**Mus musculus Cdk11b Cyclin-dependent kinase 11B**

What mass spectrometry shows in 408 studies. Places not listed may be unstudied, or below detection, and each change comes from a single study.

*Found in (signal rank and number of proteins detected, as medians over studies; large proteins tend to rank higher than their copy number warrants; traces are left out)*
• NSC-34 cells	#530 of 6300 (1 study)
• lymph node T cells	#590 of 7000 (1 study)
• MH22a cells	#650 of 6300 (1 study)
• hepatoma cells	#830 of 8600 (1 study)
• N9 microglia	#780 of 6300 (1 study)
• ML-1 cells	#830 of 7000 (1 study)
• B16-F10 cells	#900 of 7400 (1 study)
• B cells	#820 of 6000 (3 studies, 580 to 1200)
• inhibitory forebrain neurons	#660 of 3800 (1 study)
• induced regulatory T cells	#660 of 3800 (1 study)
• anterior presomitic mesoderm	#960 of 7500 (1 study)
• somites	#960 of 7500 (1 study)
• Hepa 1-6 cells	#1000 of 7800 (1 study)
• posterior presomitic mesoderm	#1000 of 7400 (1 study)
• activated CD4+ T cells	#810 of 4600 (2 studies, 770 to 850)
• activated splenocytes	#860 of 5000 (1 study)
• MIN6 cells	#920 of 5600 (2 studies, 350 to 1500)
• embryo head	#1100 of 7400 (1 study)
• head	#980 of 5800 (1 study)
• activated B cells	#1100 of 7800 (2 studies, 1000 to 1300)
• spermatocytes	#1100 of 7000 (1 study)
• spleen B cells	#1100 of 5900 (2 studies, 950 to 1200)
• pluripotent stem cells	#1200 of 7000 (1 study)
• T cells	#1100 of 6100 (3 studies, 990 to 1600)
• cortical astrocytes	#1200 of 6500 (1 study)
• pancreatic epithelial cells	#1100 of 5400 (1 study)
• neocortex	#1000 of 5100 (1 study)
• Neuro-2a cells	#1200 of 6900 (3 studies, 1200 to 1500)
• LLC cells	#1100 of 5500 (1 study)
• gastruloids	#1100 of 5000 (1 study)
• naive CD4+ T cells	#980 of 3800 (3 studies, 460 to 1700)
• Th2 cells	#1400 of 7200 (2 studies, 1200 to 1500)
• colon epithelium (Mus musculus with Citrobacter rodentium)	#1300 of 6300 (1 study)
• CD4+ T cells	#1400 of 7100 (7 studies, 460 to 2400)
• bone marrow pro/pre-B cells	#1100 of 4200 (1 study)
• embryonic stem cells	#1200 of 5000 (25 studies, middle half 990 to 1400)
• C2C12 cells	#1300 of 6100 (2 studies, 1100 to 1500)
• naive CD8+ T cells	#1200 of 4700 (2 studies, 1100 to 1300)
• blood progenitor cells	#1600 of 8300 (1 study)
• MutuDC cells	#1500 of 6400 (1 study)
• spermatogonia	#1400 of 5900 (2 studies, 1200 to 1600)
• CLU177 cells	#1200 of 4100 (1 study)
• B16 cells	#1400 of 5600 (1 study)
• CGR8 cells	#1500 of 6000 (1 study)
• spinal cord neural stem cells	#1400 of 5400 (1 study)
• kidney medullary cells	#1200 of 4200 (1 study)
• mIMCD-3 cells	#1400 of 5100 (2 studies, 1200 to 1600)
• Th17 cells	#1300 of 4600 (2 studies, 1100 to 1500)
• γδT17 cells	#1600 of 6100 (1 study)
• CD8+ T cells	#1600 of 6600 (13 studies, middle half 1300 to 1800)
• cortical GFP-negative cells	#1400 of 4700 (1 study)
• cortical neurons (Mus musculus with West Nile virus)	#1400 of 4800 (1 study)
• neural stem cells	#1300 of 4000 (3 studies, 1300 to 2500)
• cytotoxic T cells	#1700 of 6600 (5 studies, 1600 to 1800)
• KP-1 cells	#1300 of 3600 (1 study)
• thymus	#1900 of 7800 (3 studies, 1600 to 2300)
• forebrain excitatory neurons	#1500 of 4700 (1 study)
• spinal cord stem cell cultures	#1500 of 4900 (1 study)
• marginal zone B cells	#1500 of 4900 (1 study)
• bone marrow	#1900 of 7600 (2 studies, 1500 to 2300)
• MEF cells	#1600 of 5100 (1 study)
• small cell lung cancer cells	#1700 of 5700 (1 study)
• splenic marginal zone B cells	#1500 of 4900 (1 study)
• bone marrow inflammatory monocytes	#1800 of 6700 (1 study)
• natural killer cells	#1500 of 4600 (1 study)
• RAW264.7 cells	#1600 of 5100 (4 studies, 1200 to 2100)
• ovary	#1900 of 6900 (2 studies, 1900 to 2000)
• spinal cord macrophages	#2100 of 8400 (1 study)
• glomeruli	#2300 of 9700 (1 study)
• spleen T cells	#1400 of 3300 (1 study)
• embryonic fibroblasts	#1900 of 6400 (21 studies, middle half 1000 to 2300)
• blastocyst	#1600 of 4400 (3 studies, 1300 to 1700)
• NIH-3T3 cells	#1800 of 5300 (6 studies, 960 to 2400)
• round spermatids	#1900 of 6100 (2 studies, 1500 to 2400)
• Ba/F3 cells	#1800 of 5300 (2 studies, 1300 to 2300)
• T-cell blasts	#1600 of 4100 (1 study)
• spleen	#2100 of 7000 (10 studies, middle half 2000 to 2400)
• kidney glomerulus	#2300 of 8800 (1 study)
• large intestine	#2100 of 7300 (1 study)
• mini-oocytes	#2000 of 6000 (1 study)
• neural retina	#2000 of 6200 (2 studies, 2000 to 2100)
• hepatocytes	#2200 of 7100 (2 studies, 1700 to 2600)
• cortical neurons	#1900 of 5500 (7 studies, 1600 to 3400)
• E0771 cells	#2000 of 6000 (1 study)
• fibroblasts	#2100 of 6400 (2 studies, 1600 to 2600)
• pancreatic cancer organoids	#1900 of 5100 (1 study)
• lineage-negative bone marrow cells	#1700 of 4000 (1 study)
• AML cells	#2000 of 5600 (1 study)
• embryo	#2000 of 5400 (2 studies, 1000 to 2900)
• microglia	#2100 of 6100 (8 studies, middle half 1700 to 2600)
• small intestine	#2100 of 6000 (2 studies, 1800 to 2300)
• KPK cells	#1600 of 3700 (1 study)
• primary myoblasts	#1900 of 5000 (2 studies, 1500 to 2400)
• J774A.1 cells	#2100 of 5900 (1 study)
• mast cells	#2200 of 6600 (1 study)
• intestinal organoids	#1800 of 4600 (3 studies, 1500 to 2400)
• LM3 cells	#2100 of 5800 (1 study)
• pancreatic cancer cells	#2300 of 7100 (1 study)
• tail tendon	#1300 of 2300 (1 study)
• bone marrow neutrophils	#1800 of 4000 (3 studies, 1400 to 1900)
• bone marrow-derived macrophages	#2200 of 6200 (7 studies, 1200 to 3100)
• testis	#2400 of 7200 (5 studies, 1800 to 2700)
• muscle stem cells	#2200 of 5900 (2 studies, 2100 to 2200)
• preosteoclasts	#2100 of 5600 (1 study)
• BV-2 cells	#2200 of 6200 (3 studies, 1500 to 3200)
• lung fibroblasts	#2400 of 7100 (1 study)
• preCFU-E bone marrow progenitors	#1900 of 4400 (1 study)
• immortalized bone marrow-derived macrophages	#2000 of 4800 (4 studies, 1400 to 2300)
• liver sinusoidal endothelial cells	#2300 of 6500 (1 study)
• colon (Mus musculus with Citrobacter rodentium)	#2000 of 4700 (1 study)
• primary neurons	#2800 of 9200 (1 study)
• skin fibroblasts	#2200 of 5400 (1 study)
• neuroblastoma tumor	#2700 of 8200 (2 studies, 1800 to 3600)
• muscle satellite cells	#1500 of 2700 (1 study)
• IMG microglial cells	#2600 of 7700 (2 studies, 2500 to 2700)
• AML12 cells	#1900 of 4100 (3 studies, 1800 to 3100)
• preMegE bone marrow progenitors	#2000 of 4200 (1 study)
• striatum	#2500 of 7000 (2 studies, 2400 to 2700)
• forebrain	#2600 of 7600 (1 study)
• bone marrow monocytes	#2000 of 4100 (1 study)
• tenocytes	#2400 of 6200 (1 study)
• intestine	#2700 of 7600 (3 studies, 2000 to 3400)
• subcutaneous adipose tissue	#2900 of 8700 (1 study)
• RAW264.7 cells (Mus musculus with Streptococcus suis)	#1600 of 2800 (1 study)
• oocytes	#2100 of 4700 (2 studies, 1700 to 2600)
• immortalized macrophages	#2200 of 4900 (1 study)
• lung adenocarcinoma cells	#2300 of 5500 (1 study)
• hematopoietic progenitor cells	#2600 of 6600 (1 study)
• stomach	#2800 of 7700 (3 studies, 2800 to 4200)
• lung neutrophils	#2000 of 4000 (2 studies, 2000 to 2100)
• Pfa1 embryonic fibroblasts	#1700 of 2800 (1 study)
• colon epithelial cells	#2600 of 6800 (3 studies, 2300 to 2800)
• cerebral cortex	#2600 of 6500 (4 studies, 1100 to 3600)
• visceral adipose tissue	#3000 of 8700 (1 study)
• cardiac outflow tract	#2600 of 6200 (1 study)
• intestinal crypts	#2000 of 3800 (2 studies, 2000 to 2100)
• pre-B cells	#1800 of 3000 (2 studies, 1700 to 1900)
• podocytes	#2400 of 5500 (2 studies, 2200 to 2600)
• jejunum	#2900 of 7600 (2 studies, 2200 to 3700)
• Y1 cells	#2000 of 3400 (1 study)
• paw skin	#2800 of 6900 (2 studies, 2700 to 3000)
• blood basophils	#2100 of 3700 (1 study)
• subcutaneous white adipose tissue	#2900 of 7100 (2 studies, 2800 to 2900)
• MPC3 cells	#1700 of 2500 (1 study)
• GT1-7 cells	#2200 of 4200 (1 study)
• mesangial cells	#2000 of 3500 (1 study)
• lung	#2800 of 6800 (10 studies, middle half 2500 to 3500)
• gonadal adipose tissue	#2800 of 6400 (1 study)
• Hoxb8 progenitor cells	#2400 of 4800 (1 study)
• glomerular endothelial cells	#2200 of 4000 (1 study)
• colon	#3200 of 8200 (4 studies, 2800 to 4400)
• retina	#2400 of 4500 (9 studies, middle half 1700 to 2700)
• liver-recruited macrophages	#2500 of 4600 (1 study)
• glomerulus	#2800 of 6200 (4 studies, 2500 to 3900)
• reprogrammed hepatocytes	#2300 of 3800 (1 study)
• midbrain	#2600 of 5100 (1 study)
• peritoneal macrophages	#3000 of 6800 (1 study)
• BMA3.1A7 cells	#2800 of 5500 (1 study)
• forearm bone	#3000 of 6400 (1 study)
• diaphragm	#2900 of 6100 (1 study)
• pancreatic islets	#3200 of 7200 (4 studies, 3100 to 5300)
• peritoneal mast cells	#2600 of 4700 (1 study)
• Hoxb8-derived neutrophils	#2400 of 3900 (1 study)
• pancreas	#3200 of 7400 (2 studies, 2400 to 4000)
• kidney	#3000 of 6300 (14 studies, middle half 2000 to 4100)
• small intestine epithelium	#2500 of 4200 (2 studies)
• Paneth cells (Mus musculus with Salmonella enterica)	#2600 of 4600 (1 study)
• liver endothelial cells	#2500 of 4100 (1 study)
• brown adipose tissue	#3000 of 6000 (4 studies, 1800 to 3900)
• full-grown oocytes	#2500 of 4200 (1 study)
• splenic red pulp macrophages	#3100 of 6400 (1 study)
• Hoxb8-derived macrophages	#2800 of 5100 (2 studies, 2700 to 2900)
• bEnd.3 cells	#2900 of 5300 (2 studies, 2500 to 3200)
• Paneth cells	#2700 of 4600 (1 study)
• granulosa cells	#2200 of 3200 (1 study)
• embryonic cerebral cortex	#2900 of 5300 (1 study)
• osteoclasts	#2400 of 3500 (1 study)
• brain	#3500 of 7600 (10 studies, middle half 3200 to 4300)
• hippocampus	#3500 of 7300 (5 studies, 2700 to 4900)
• MII oocytes	#3000 of 5200 (2 studies, 2800 to 3200)
• thoracic aorta	#3700 of 7900 (1 study)
• pelvis	#3200 of 6100 (1 study)
• heart	#3300 of 6200 (4 studies, 2900 to 3600)
• cerebellum	#3300 of 6500 (4 studies, 2500 to 4000)
• cultured microglia	#3500 of 7000 (1 study)
• dentate gyrus granule cell layer	#2600 of 3700 (1 study)
• liver	#3300 of 6000 (38 studies, middle half 2500 to 3600)
• femur	#3300 of 6200 (1 study)
• intestinal epithelial cells	#3600 of 7300 (1 study)
• alveolar type 2 cells	#2600 of 3700 (1 study)
• ileum	#3300 of 6100 (1 study)
• late 1-cell embryo	#3100 of 5200 (2 studies, 2800 to 3300)
• astrocytes	#3500 of 6800 (2 studies, 3400 to 3700)
• blood myeloid cells	#3300 of 6000 (1 study)
• iKras PDAC cells	#3200 of 5100 (1 study)
• cancer-associated fibroblasts	#3300 of 5500 (1 study)
• kidney tubules	#3500 of 6100 (2 studies, 3400 to 3500)
• nucleus pulposus	#2900 of 4300 (1 study)
• peritoneal exudate cells	#3100 of 4700 (1 study)
• calvaria	#3000 of 4600 (1 study)
• pericytes	#3200 of 5000 (1 study)
• hippocampal neurons	#4000 of 7300 (2 studies, 3700 to 4200)
• adipose tissue	#3800 of 6500 (1 study)
• brain endothelial cells	#3500 of 5500 (3 studies, 1900 to 3800)
• gonadal white adipocytes	#4300 of 7600 (1 study)
• distal colon	#3800 of 6000 (1 study)
• epididymal white adipose tissue	#4200 of 6700 (2 studies, 4100 to 4300)
• proximal colon	#4000 of 5900 (1 study)
• dorsal root ganglion	#4900 of 8800 (2 studies, 4400 to 5300)
• skeletal muscle	#4500 of 7500 (2 studies, 3200 to 5900)
• prefrontal cortex	#4200 of 6400 (1 study)
• thalamus	#5100 of 8800 (1 study)
• hypothalamus	#4800 of 7100 (3 studies, 4400 to 4900)

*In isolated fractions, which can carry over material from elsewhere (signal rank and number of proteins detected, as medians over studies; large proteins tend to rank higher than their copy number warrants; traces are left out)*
• liver, pericentric heterochromatin	#260 of 2100 (1 study)
• embryonic stem cells, chromatin	#330 of 3400 (6 studies, 170 to 1100)
• liver, nucleus	#320 of 2800 (1 study)
• early differentiated embryonic stem cells, chromatin	#460 of 4200 (1 study)
• brain, nucleus	#400 of 3100 (1 study)
• GT1-7 cells, light organelle pellet	#430 of 3500 (1 study)
• epiblast stem cells, chromatin	#470 of 4000 (1 study)
• brain, pericentric heterochromatin	#410 of 2800 (1 study)
• forebrain excitatory neurons, nucleus	#370 of 2100 (1 study)
• embryonic stem cells, nucleus	#890 of 6700 (1 study)
• embryonic stem cells, nuclear extract	#660 of 3200 (2 studies, 590 to 730)
• C2C12 cells, nucleus	#1000 of 5800 (1 study)
• pluripotent stem cells, chromatin	#1100 of 5600 (1 study)
• embryonic stem cells, mitotic chromosomes	#930 of 3100 (1 study)
• stem cells, chromatin	#1100 of 4300 (1 study)
• C2C12 cells, cytoplasm	#1500 of 6900 (1 study)
• brain endothelial cells, extracellular vesicles	#1300 of 4900 (1 study)
• mesothelial cells, cytosol	#1200 of 4200 (1 study)
• bone marrow, cytoplasm	#1600 of 7300 (1 study)
• liver, nuclear extract	#1600 of 6500 (1 study)
• kidney, nuclear extract	#2100 of 7200 (1 study)

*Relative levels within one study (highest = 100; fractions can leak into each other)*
• kidney 100, liver 81, brain 51
• blastocyst 100, morula 57, 8-cell embryo 54, MII oocytes 32, down to late 2-cell embryo 27
• microglia 100, BV-2 cells 28, cultured microglia 20
• bone marrow 100, small intestine 79, large intestine 73, spleen 72, down to heart 35
• paw skin 100, dorsal root ganglion 48, sciatic nerve 25, dorsal spinal cord 19
• fractions of 4T1 cells: small extracellular vesicles 100, large extracellular vesicles 51, blebbisomes 36, 2800 g pellet 24

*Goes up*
• 8-cell embryo vs 4-cell embryo [mouse oocytes and preimplantation embryos]: 1.7× (n=3)
• activated vs naive [primary B cells from mouse lymph nodes]: 1.8× (n=3)
• 4F mini-oocytes (day 21) vs in vivo fully grown oocytes [oocyte-like cells (mini-oocytes) induced in culture from mouse embryonic stem cells vs fully grown oocytes collected from ovaries of mice]: 2.3× (n=3)
• 8F mini-oocytes (day 21) vs in vivo fully grown oocytes [oocyte-like cells (mini-oocytes) induced in culture from mouse embryonic stem cells vs fully grown oocytes collected from ovaries of mice]: 1.8× (n=3)

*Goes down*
• 4 weeks vs 1 week of age [brain of C57BL/6J mice]: 1.7× (n=9)
• 4 weeks vs 1 week of age [kidney of C57BL/6J mice]: 1.7× (n=10)
• postnatal day 15 vs day 10 [oocytes isolated from mouse ovaries]: 2.2× (n=6)
• high-fat diet in low responders vs control diet [visceral white adipose tissue of adult male C57BL/6 mice]: 7.1× (n=6)

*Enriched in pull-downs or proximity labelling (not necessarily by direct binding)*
• anti-RBM5 rabbit antibody pull-down vs no-antibody control, wild type [brain tissue of wild-type and R6/2 Huntington's disease model mice, co-immunoprecipitation]: 8.5× (n=4)
• anti-RBM5 mouse antibody pull-down vs no-antibody control, R6/2 model [brain tissue of wild-type and R6/2 Huntington's disease model mice, co-immunoprecipitation]: quantified only in HD RBM5 mouse Ab (n=4)
• AP-2 alpha immunoprecipitation vs control IgG immunoprecipitation [anti-AP-2 alpha and control IgG immunoprecipitates from cerebellum of 8-week-old wild-type mice]: quantified only in AP-2 alpha IP (n=4)
• TRF2 ChIP vs IgG ChIP [ChIP pull-downs of crosslinked chromatin from mouse R1E embryonic stem cells]: 3.4× (n=4)
• mTurbo-RBM7 (10 min biotin) vs untagged cells (10 min biotin) [streptavidin pull-downs from mouse embryonic stem cells]: 7.3× (n=3)
• MCM2-TurboID pull-down vs control [streptavidin pull-downs of biotinylated proteins from S-phase synchronized mouse NIH3T3 cells]: quantified only in MCM2 (n=2)
• POLE3-TurboID pull-down vs control [streptavidin pull-downs of biotinylated proteins from S-phase synchronized mouse NIH3T3 cells]: quantified only in POLE3 (n=2)
• POLE4-TurboID pull-down vs control [streptavidin pull-downs of biotinylated proteins from S-phase synchronized mouse NIH3T3 cells]: quantified only in POLE4 (n=2)

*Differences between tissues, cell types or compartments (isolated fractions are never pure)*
• brain capillary fraction vs whole brain lysate [Mus musculus]: 2.2× higher (n=4)
• kidney vs brain [Mus musculus]: 1.9× higher (n=2)
• liver vs brain [Mus musculus]: 1.6× higher (n=2)
• lung vs liver, ZT7 [Mus musculus nuclear extract]: 2× lower (n=3)
• outer nuclear layer vs photoreceptor segments, in control mice [Mus musculus]: 7.1× higher (n=6)
• TIS vs parental cell lysate [Mus musculus T-cell blasts]: 2.8× higher (n=3)
• exosomes vs parental cell lysate [Mus musculus T-cell blasts]: 2× lower (n=3)

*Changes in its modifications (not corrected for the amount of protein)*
• S113 phosphorylation (P24788): pilocarpine-induced status epilepticus vs mock treatment, both 4 h after, diazepam given to both [hippocampus of adult male C57BL/6N mice]: 1.3× higher (n=4)
• S234 phosphorylation (P24788): day 3 vs day 1 after plating, Erk1 R84H [mouse NIH3T3 cell clones stably expressing human Erk1]: 2.6× lower (n=3)
• S234 phosphorylation (P24788): BVD-523 vs no inhibitor, Erk1 R84S, day 3 [mouse NIH3T3 cell clones stably expressing human Erk1]: 2.4× lower (n=3)
• S264 phosphorylation (P24788): MEK inhibitor vs DMSO [mouse Ba/F3 pro-B cells expressing JAK2 V617F]: 1.5× higher (n=4)
• S264 phosphorylation (P24788): Ybx1 shRNA knockdown vs non-targeting shRNA [mouse Ba/F3 pro-B cells expressing JAK2 V617F]: 1.7× higher (n=4)
• S270 phosphorylation (P24788): EPO vs untreated, wild-type JAK2 [mouse Ba/F3 pro-B cells expressing JAK2]: 1.9× lower (n=4)
• S270 phosphorylation (P24788): MEK inhibitor vs DMSO [mouse Ba/F3 pro-B cells expressing JAK2 V617F]: 1.7× higher (n=4)
• S270 phosphorylation (P24788): HBSS starvation (1 h) vs fed DMEM, in ULK1-re-expressing cells [ULK1/ULK2 double knockout mouse embryonic fibroblasts]: 2× lower (n=5)
• S272 phosphorylation (P24788): Ybx1 shRNA knockdown vs non-targeting shRNA [mouse Ba/F3 pro-B cells expressing JAK2 V617F]: 1.6× higher (n=4)
• S423 phosphorylation (P24788): antimycin A vs untreated, both insulin-stimulated [mouse 3T3-L1 adipocytes differentiated in culture]: 1.7× higher (n=4)
• S47 phosphorylation (P24788): EPO vs untreated, wild-type JAK2 [mouse Ba/F3 pro-B cells expressing JAK2]: 4.5× higher (n=4)
• S47 phosphorylation (P24788): ruxolitinib and EPO vs EPO alone, wild-type JAK2 [mouse Ba/F3 pro-B cells expressing JAK2]: 3.4× lower (n=4)
• S72 phosphorylation (P24788): norepinephrine (30 min) vs untreated [isolated pancreatic islets of mice]: 1.3× lower (n=3)
• S741 phosphorylation (P24788): ruxolitinib and EPO vs EPO alone, wild-type JAK2 [mouse Ba/F3 pro-B cells expressing JAK2]: 1.6× higher (n=4)
• T740 phosphorylation (P24788): ruxolitinib and EPO vs EPO alone, wild-type JAK2 [mouse Ba/F3 pro-B cells expressing JAK2]: 1.5× higher (n=4)
• T740 and/or S741 and/or Y751 phosphorylation (P24788): 32 °C vs 37 °C, both in 350 mOsm/l medium [quiescent primary lung fibroblasts from mice, grown to confluence in culture]: 1.4× lower (n=2)